## Trh – Pro-thyrotropin-releasing hormone, Mus musculus

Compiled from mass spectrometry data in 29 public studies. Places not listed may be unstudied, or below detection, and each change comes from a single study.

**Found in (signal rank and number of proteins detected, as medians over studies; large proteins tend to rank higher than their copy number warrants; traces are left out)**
- cerebrospinal fluid: no. 320 of 1800 (5 studies, 240 to 370)
- hypothalamus: no. 1100 of 6000 (5 studies, 19 to 2600)
- pluripotent stem cells: no. 1600 of 7000 (1 study)
- embryonic stem cells: no. 2500 of 5000 (10 studies, middle half 2300 to 2900)
- brain: no. 3500 of 8300 (3 studies, 1300 to 6000)

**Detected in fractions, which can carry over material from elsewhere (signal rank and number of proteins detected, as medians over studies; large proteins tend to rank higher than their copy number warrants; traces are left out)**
- brain, peptide fraction (molecular weight cut-off filtrate): no. 24 of 630 (1 study)
- pluripotent stem cells, chromatin: no. 830 of 5600 (1 study)
- stem cells, chromatin: no. 1100 of 4300 (1 study)

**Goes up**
- 6 h of epiblast-like cell induction vs untreated, in mouse embryonic stem cells (E14TG2a) differentiated towards epiblast-like cells: 38-fold (n=4)
- 24 h of epiblast-like cell induction vs untreated, in mouse embryonic stem cells (E14TG2a) differentiated towards epiblast-like cells: 3.9-fold (n=4)
- epiblast-like stem cells (72 h) vs 2iL ground state, in mouse E14Tg2a embryonic stem cells: quantified only in EpiLSC (n=3)
- 2iL to serum/LIF for 3 days vs 2iL, in mouse E14Tg2a embryonic stem cells: quantified only in SL day 3 (n=3)
- 96 h vs 0 h, in mouse embryonic stem cell-derived gastruloids: quantified only in 96 h (n=3)

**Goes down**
- epiblast-like cells (48 h differentiation) vs naive embryonic stem cells, both wild type, in epiblast-like cells differentiated for 48 h from mouse J1 embryonic stem cells vs naive mouse J1 embryonic stem cells cultured in 2i/LIF: 1.7-fold (n=3)

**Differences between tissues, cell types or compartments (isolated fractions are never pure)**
- RFP-positive vs reporter-negative cells, in FACS-sorted cells from mouse embryonic stem cell-derived gastruloids: quantified only in RFP-positive (n=3)